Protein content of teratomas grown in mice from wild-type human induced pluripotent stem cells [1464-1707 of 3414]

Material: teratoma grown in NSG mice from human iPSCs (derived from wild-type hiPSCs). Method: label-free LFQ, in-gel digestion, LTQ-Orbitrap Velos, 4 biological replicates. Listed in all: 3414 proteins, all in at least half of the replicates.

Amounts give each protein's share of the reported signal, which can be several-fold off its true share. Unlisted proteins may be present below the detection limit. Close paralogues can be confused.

  CSK Tyrosine-protein kinase CSK — 81 ppm
  TPP2 Tripeptidyl-peptidase 2 — 80 ppm
  GATD1 Glutamine amidotransferase-like class 1 domain-containing protein 1 — 80 ppm
  CHAMP1 Chromosome alignment-maintaining phosphoprotein 1 — 80 ppm
  TBC1D13 TBC1 domain family member 13 — 80 ppm
  MRI1 Methylthioribose-1-phosphate isomerase — 80 ppm
  HSPG2 Basement membrane-specific heparan sulfate proteoglycan core protein — 80 ppm
  TSFM Elongation factor Ts, mitochondrial — 80 ppm
  EIF2B1 Translation initiation factor eIF2B subunit alpha — 80 ppm
  BCLAF1 Bcl-2-associated transcription factor 1 — 80 ppm
  DCXR L-xylulose reductase — 79 ppm
  SRP68 Signal recognition particle subunit SRP68 — 79 ppm
  HSD17B2 17-beta-hydroxysteroid dehydrogenase type 2 — 79 ppm
  NDUFA12 NADH dehydrogenase [ubiquinone] 1 alpha subcomplex subunit 12 — 79 ppm
  TARS1 Threonine--tRNA ligase 1, cytoplasmic — 79 ppm
  RAVER1 Ribonucleoprotein PTB-binding 1 — 79 ppm
  GMPPB Mannose-1-phosphate guanylyltransferase catalytic subunit beta — 79 ppm
  NCAPG Condensin complex subunit 3 — 79 ppm
  PGM2 Phosphopentomutase — 79 ppm
  CRTAP Cartilage-associated protein — 79 ppm
  ACOT1/ACOT2 Acyl-coenzyme A thioesterase 1 — 79 ppm
  ACTR1B Beta-centractin — 79 ppm, found in 3 of 4
  MMUT Methylmalonyl-CoA mutase, mitochondrial — 78 ppm
  SRR Serine racemase — 78 ppm
  LETM1 Mitochondrial proton/calcium exchanger protein — 78 ppm
  JUP Junction plakoglobin — 78 ppm
  ACADSB Short/branched chain specific acyl-CoA dehydrogenase, mitochondrial — 78 ppm
  P3H3 Prolyl 3-hydroxylase 3 — 78 ppm
  AP1M1 AP-1 complex subunit mu-1 — 78 ppm
  PDLIM7 PDZ and LIM domain protein 7 — 78 ppm
  CNPY3 Protein canopy homolog 3 — 78 ppm
  GCN1 Stalled ribosome sensor GCN1 — 78 ppm
  TUBG1/TUBG2 Tubulin gamma-1 chain — 78 ppm
  CIAPIN1 Anamorsin — 77 ppm
  WDR82 WD repeat-containing protein 82 — 77 ppm
  UMPS Uridine 5'-monophosphate synthase — 77 ppm
  GPX3 Glutathione peroxidase 3 — 77 ppm
  VPS4B Vacuolar protein sorting-associated protein 4B — 77 ppm
  MAP2K4 Dual specificity mitogen-activated protein kinase kinase 4 — 77 ppm
  THOC6 THO complex subunit 6 — 77 ppm
  RPS29 Small ribosomal subunit protein uS14 — 77 ppm, found in 2 of 4
  MRPL50 Large ribosomal subunit protein mL50 — 77 ppm
  GSS Glutathione synthetase — 77 ppm
  UROD Uroporphyrinogen decarboxylase — 77 ppm
  PACSIN2 Protein kinase C and casein kinase substrate in neurons protein 2 — 77 ppm
  ARL8A ADP-ribosylation factor-like protein 8A — 76 ppm, found in 3 of 4
  ERO1A ERO1-like protein alpha — 76 ppm
  CTPS1 CTP synthase 1 — 76 ppm
  GPX1 Glutathione peroxidase 1 — 76 ppm, found in 3 of 4
  RHEB GTP-binding protein Rheb — 76 ppm, found in 3 of 4
  COMMD9 COMM domain-containing protein 9 — 76 ppm
  NUP133 Nuclear pore complex protein Nup133 — 76 ppm
  ALDH3A2 Aldehyde dehydrogenase family 3 member A2 — 76 ppm
  LPCAT1 Lysophosphatidylcholine acyltransferase 1 — 76 ppm, found in 3 of 4
  DHX30 ATP-dependent RNA helicase DHX30 — 76 ppm
  PTGR1 Prostaglandin reductase 1 — 75 ppm
  LGALS3BP Galectin-3-binding protein — 75 ppm
  SUCLG1 Succinate--CoA ligase [ADP/GDP-forming] subunit alpha, mitochondrial — 75 ppm
  TUBB4A Tubulin beta-4A chain — 75 ppm
  SFRP1 Secreted frizzled-related protein 1 — 75 ppm
  TRAP1 Heat shock protein 75 kDa, mitochondrial — 75 ppm
  MRC2 C-type mannose receptor 2 — 75 ppm
  DSP Desmoplakin — 75 ppm
  ENAH Protein enabled homolog — 75 ppm
  TTLL12 Tubulin--tyrosine ligase-like protein 12 — 75 ppm
  PEPD Xaa-Pro dipeptidase — 75 ppm
  PCYT1A Choline-phosphate cytidylyltransferase A — 75 ppm, found in 3 of 4
  THBS1 Thrombospondin-1 — 75 ppm
  NUCB2 Nucleobindin-2 — 75 ppm
  LUC7L3 Luc7-like protein 3 — 74 ppm
  SMAP1 Stromal membrane-associated protein 1 — 74 ppm
  TMED2 Transmembrane emp24 domain-containing protein 2 — 74 ppm
  SCCPDH Saccharopine dehydrogenase-like oxidoreductase — 74 ppm
  UBLCP1 Ubiquitin-like domain-containing CTD phosphatase 1 — 74 ppm
  MRPL40 Large ribosomal subunit protein mL40 — 74 ppm, found in 3 of 4
  NENF Neudesin — 74 ppm, found in 3 of 4
  GAS2 Growth arrest-specific protein 2 — 74 ppm
  ZNF207 BUB3-interacting and GLEBS motif-containing protein ZNF207 — 74 ppm
  COL3A1 Collagen alpha-1(III) chain — 74 ppm
  GMDS GDP-mannose 4,6 dehydratase — 74 ppm
  PON1 Serum paraoxonase/arylesterase 1 — 74 ppm
  MYL11 Myosin regulatory light chain 11 — 74 ppm
  KIF15 Kinesin-like protein KIF15 — 74 ppm, found in 2 of 4
  SCFD1 Sec1 family domain-containing protein 1 — 74 ppm
  CAPN2 Calpain-2 catalytic subunit — 74 ppm
  CDK5 Cyclin-dependent kinase 5 — 74 ppm
  RRAS2 Ras-related protein R-Ras2 — 74 ppm
  UCHL3 Ubiquitin carboxyl-terminal hydrolase isozyme L3 — 74 ppm
  CORO1B Coronin-1B — 73 ppm
  SF3B2 Splicing factor 3B subunit 2 — 73 ppm
  ATP2B4 Plasma membrane calcium-transporting ATPase 4 — 73 ppm
  NOP10 H/ACA ribonucleoprotein complex subunit 3 — 73 ppm
  CTNND1 Catenin delta-1 — 73 ppm
  SLC25A4 ADP/ATP translocase 1 — 73 ppm
  RCN3 Reticulocalbin-3 — 73 ppm
  SRSF11 Serine/arginine-rich splicing factor 11 — 73 ppm
  ECI2 Enoyl-CoA delta isomerase 2 — 73 ppm, found in 3 of 4
  DLST Dihydrolipoyllysine-residue succinyltransferase component of 2-oxoglutarate dehydrogenase complex, mitochondrial — 73 ppm
  SF1 Splicing factor 1 — 73 ppm
  HBZ Hemoglobin subunit zeta — 73 ppm, found in 3 of 4
  MBD3 Methyl-CpG-binding domain protein 3 — 73 ppm
  ARPC1B Actin-related protein 2/3 complex subunit 1B — 73 ppm
  MAP1S Microtubule-associated protein 1S — 72 ppm
  DYNC1I2 Cytoplasmic dynein 1 intermediate chain 2 — 72 ppm
  RBBP4 Histone-binding protein RBBP4 — 72 ppm
  GAA Lysosomal alpha-glucosidase — 72 ppm
  UQCC2 Ubiquinol-cytochrome c reductase complex assembly factor 2 — 72 ppm
  IGFBP2 Insulin-like growth factor-binding protein 2 — 72 ppm
  ABHD10 Palmitoyl-protein thioesterase ABHD10, mitochondrial — 72 ppm, found in 3 of 4
  CGGBP1 CGG triplet repeat-binding protein 1 — 72 ppm, found in 3 of 4
  THUMPD1 THUMP domain-containing protein 1 — 72 ppm
  MTCH1 Mitochondrial carrier homolog 1 — 72 ppm
  SUPT5H Transcription elongation factor SPT5 — 72 ppm
  TOMM40 Mitochondrial import receptor subunit TOM40 homolog — 72 ppm
  NIT1 Deaminated glutathione amidase — 71 ppm
  GLB1 Beta-galactosidase — 71 ppm
  TKFC Triokinase/FMN cyclase — 71 ppm
  CTNNBL1 Beta-catenin-like protein 1 — 71 ppm
  TMA16 Translation machinery-associated protein 16 — 71 ppm
  IVD Isovaleryl-CoA dehydrogenase, mitochondrial — 71 ppm
  SYNE2 Nesprin-2 — 70 ppm
  POLR2C DNA-directed RNA polymerase II subunit RPB3 — 70 ppm
  MIX23 Protein MIX23 — 70 ppm, found in 3 of 4
  GLUL Glutamine synthetase — 70 ppm
  EXOSC7 Exosome complex component RRP42 — 70 ppm
  ANXA11 Annexin A11 — 70 ppm
  BROX BRO1 domain-containing protein BROX — 70 ppm
  RAB6B Ras-related protein Rab-6B — 70 ppm, found in 3 of 4
  CRYBA2 Beta-crystallin A2 — 70 ppm
  XPO7 Exportin-7 — 70 ppm
  MYL4 Myosin light chain 4 — 70 ppm
  HDHD5 Haloacid dehalogenase-like hydrolase domain-containing 5 — 70 ppm
  SUCLA2 Succinate--CoA ligase [ADP-forming] subunit beta, mitochondrial — 70 ppm
  LMAN1 Protein ERGIC-53 — 70 ppm
  USP39 Ubiquitin carboxyl-terminal hydrolase 39 — 69 ppm
  CD81 CD81 antigen — 69 ppm, found in 3 of 4
  GCHFR GTP cyclohydrolase 1 feedback regulatory protein — 69 ppm
  NEFM Neurofilament medium polypeptide — 69 ppm
  PAXX Protein PAXX — 69 ppm
  GNA11 Guanine nucleotide-binding protein subunit alpha-11 — 69 ppm
  USO1 General vesicular transport factor p115 — 69 ppm
  DDX23 Probable ATP-dependent RNA helicase DDX23 — 69 ppm
  STT3A Dolichyl-diphosphooligosaccharide--protein glycosyltransferase subunit STT3A — 69 ppm
  PDS5A Sister chromatid cohesion protein PDS5 homolog A — 69 ppm
  STUB1 E3 ubiquitin-protein ligase CHIP — 69 ppm
  EPB41L2 Band 4.1-like protein 2 — 69 ppm
  PRKRA Interferon-inducible double-stranded RNA-dependent protein kinase activator A — 69 ppm
  SRRT Serrate RNA effector molecule homolog — 69 ppm
  MSH2 DNA mismatch repair protein Msh2 — 68 ppm
  XPO5 Exportin-5 — 68 ppm
  PGM5 Phosphoglucomutase-like protein 5 — 68 ppm
  RFC2 Replication factor C subunit 2 — 68 ppm
  HAGH Hydroxyacylglutathione hydrolase, mitochondrial — 68 ppm
  AS3MT Arsenite methyltransferase — 68 ppm, found in 3 of 4
  GDAP1 Ganglioside-induced differentiation-associated protein 1 — 68 ppm, found in 3 of 4
  POLD1 DNA polymerase delta catalytic subunit — 68 ppm
  TRAPPC2L Trafficking protein particle complex subunit 2-like protein — 68 ppm
  DNAJA2 DnaJ homolog subfamily A member 2 — 68 ppm
  EPRS1 Bifunctional glutamate/proline--tRNA ligase — 68 ppm
  AP3M1 AP-3 complex subunit mu-1 — 68 ppm
  MPZ Myelin protein P0 — 68 ppm, found in 3 of 4
  CD276 CD276 antigen — 68 ppm
  SNX6 Sorting nexin-6 — 68 ppm
  ERAP1 Endoplasmic reticulum aminopeptidase 1 — 68 ppm
  WDR5 WD repeat-containing protein 5 — 68 ppm
  DPF2 Zinc finger protein ubi-d4 — 68 ppm
  AKR1C1 Aldo-keto reductase family 1 member C1 — 68 ppm
  REEP5 Receptor expression-enhancing protein 5 — 67 ppm, found in 3 of 4
  ARMT1 Damage-control phosphatase ARMT1 — 67 ppm, found in 3 of 4
  ISCA2 Iron-sulfur cluster assembly 2 homolog, mitochondrial — 67 ppm
  TOLLIP Toll-interacting protein — 67 ppm
  WDFY1 WD repeat and FYVE domain-containing protein 1 — 67 ppm
  PSMD9 26S proteasome non-ATPase regulatory subunit 9 — 67 ppm
  POLR2G DNA-directed RNA polymerase II subunit RPB7 — 67 ppm, found in 3 of 4
  PTGIS Prostacyclin synthase — 67 ppm, found in 3 of 4
  RNF2 E3 ubiquitin-protein ligase RING2 — 67 ppm
  MRPL4 Large ribosomal subunit protein uL4m — 67 ppm
  CCDC47 PAT complex subunit CCDC47 — 67 ppm
  DAB2 Disabled homolog 2 — 67 ppm, found in 3 of 4
  DRG2 Developmentally-regulated GTP-binding protein 2 — 67 ppm
  PPID Peptidyl-prolyl cis-trans isomerase D — 67 ppm
  NUDT1 Oxidized purine nucleoside triphosphate hydrolase — 67 ppm
  AEBP1 Adipocyte enhancer-binding protein 1 — 67 ppm
  STAG2 Cohesin subunit SA-2 — 67 ppm
  NIF3L1 NIF3-like protein 1 — 67 ppm
  MRTO4 mRNA turnover protein 4 homolog — 67 ppm
  CPOX Oxygen-dependent coproporphyrinogen-III oxidase, mitochondrial — 67 ppm
  RAB32 Ras-related protein Rab-32 — 67 ppm, found in 3 of 4
  DPP3 Dipeptidyl peptidase 3 — 66 ppm
  RPL22L1 Ribosomal protein eL22-like — 66 ppm
  PLCG1 1-phosphatidylinositol 4,5-bisphosphate phosphodiesterase gamma-1 — 66 ppm
  CBFB Core-binding factor subunit beta — 66 ppm
  CAVIN1 Caveolae-associated protein 1 — 66 ppm
  ILK Scaffold protein ILK — 66 ppm
  CUL3 Cullin-3 — 66 ppm
  NT5C2 Cytosolic purine 5'-nucleotidase — 66 ppm
  DDX19A/DDX19B ATP-dependent RNA helicase DDX19A — 66 ppm
  SDHA Succinate dehydrogenase [ubiquinone] flavoprotein subunit, mitochondrial — 66 ppm
  RABEP1 Rab GTPase-binding effector protein 1 — 66 ppm
  PPP3R1 Calcineurin subunit B type 1 — 66 ppm
  POLE3 DNA polymerase epsilon subunit 3 — 66 ppm, found in 3 of 4
  OGDH 2-oxoglutarate dehydrogenase complex component E1 — 66 ppm
  FERMT2 Fermitin family homolog 2 — 66 ppm
  EXOSC3 Exosome complex component RRP40 — 66 ppm
  ENOPH1 Enolase-phosphatase E1 — 66 ppm, found in 3 of 4
  RFC3 Replication factor C subunit 3 — 66 ppm
  HUWE1 E3 ubiquitin-protein ligase HUWE1 — 66 ppm
  APEH Acylamino-acid-releasing enzyme — 66 ppm
  PPME1 Protein phosphatase methylesterase 1 — 65 ppm
  PRMT5 Protein arginine N-methyltransferase 5 — 65 ppm
  SARS2 Serine--tRNA ligase, mitochondrial — 65 ppm
  TCEA1 Transcription elongation factor A protein 1 — 65 ppm
  CSNK2A2 Casein kinase II subunit alpha' — 65 ppm
  ASPH Aspartyl/asparaginyl beta-hydroxylase — 65 ppm
  CASP3 Caspase-3 — 65 ppm
  FHL1 Four and a half LIM domains protein 1 — 65 ppm
  GPC1 Glypican-1 — 65 ppm
  CHMP4B Charged multivesicular body protein 4b — 65 ppm
  SPC24 Kinetochore protein Spc24 — 65 ppm
  ADPRS ADP-ribosylhydrolase ARH3 — 65 ppm
  SMC4 Structural maintenance of chromosomes protein 4 — 65 ppm
  SUMF2 Inactive C-alpha-formylglycine-generating enzyme 2 — 65 ppm
  POLR2L DNA-directed RNA polymerases I, II, and III subunit RPABC5 — 65 ppm, found in 3 of 4
  SERBP1 SERPINE1 mRNA-binding protein 1 — 65 ppm
  PPP1R12A Protein phosphatase 1 regulatory subunit 12A — 65 ppm
  PXDN Peroxidasin homolog — 65 ppm
  GPD1 Glycerol-3-phosphate dehydrogenase [NAD(+)], cytoplasmic — 65 ppm, found in 3 of 4
  CLIC6 Chloride intracellular channel protein 6 — 65 ppm
  BPNT1 3'(2'),5'-bisphosphate nucleotidase 1 — 64 ppm
  SEC24D Protein transport protein Sec24D — 64 ppm
  COL18A1 Collagen alpha-1(XVIII) chain — 64 ppm
  C12orf57 Protein C10 — 64 ppm
  AP3B1 AP-3 complex subunit beta-1 — 64 ppm
  ADRM1 Proteasomal ubiquitin receptor ADRM1 — 64 ppm
  HIKESHI Protein Hikeshi — 64 ppm, found in 3 of 4
  CASP6 Caspase-6 — 64 ppm
  SERPINB1 Leukocyte elastase inhibitor — 64 ppm
  GATM Glycine amidinotransferase, mitochondrial — 64 ppm, found in 3 of 4
  PRPSAP1 Phosphoribosyl pyrophosphate synthase-associated protein 1 — 64 ppm
  GPD2 Glycerol-3-phosphate dehydrogenase, mitochondrial — 64 ppm
  RBBP7 Histone-binding protein RBBP7 — 64 ppm
  PDLIM4 PDZ and LIM domain protein 4 — 63 ppm
  NCBP1 Nuclear cap-binding protein subunit 1 — 63 ppm
  IK Protein Red — 63 ppm